Trypanosoma cruzi Rab-like GTPase activating protein, putative (Tc00.1047053509789.50) [Q4CZS1]

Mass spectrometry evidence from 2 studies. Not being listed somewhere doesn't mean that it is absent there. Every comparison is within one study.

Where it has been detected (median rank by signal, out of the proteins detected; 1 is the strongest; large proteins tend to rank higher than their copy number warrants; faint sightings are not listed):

- cultured cells (Trypanosoma cruzi with Rattus norvegicus) [rank 840 of 3100 (1 study)]
- cultured cells [rank 1300 of 3200 (1 study)]
- amastigotes [rank 3100 of 4700 (1 study)]

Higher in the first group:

- metacyclic trypomastigotes vs epimastigotes [Trypanosoma cruzi Sylvio X10 metacyclic trypomastigotes purified from culture vs Trypanosoma cruzi Sylvio X10 epimastigotes from axenic culture]: 5.9× (n=4)
- amastigotes vs epimastigotes [Trypanosoma cruzi Sylvio X10 amastigotes purified from infected H9-C2 cardiomyocyte cultures vs Trypanosoma cruzi Sylvio X10 epimastigotes from axenic culture]: 11× (n=4)
- cell-derived trypomastigotes vs epimastigotes [Trypanosoma cruzi Sylvio X10 cell culture-derived trypomastigotes from infected H9-C2 cardiomyocyte cultures vs Trypanosoma cruzi Sylvio X10 epimastigotes from axenic culture]: 6.6× (n=4)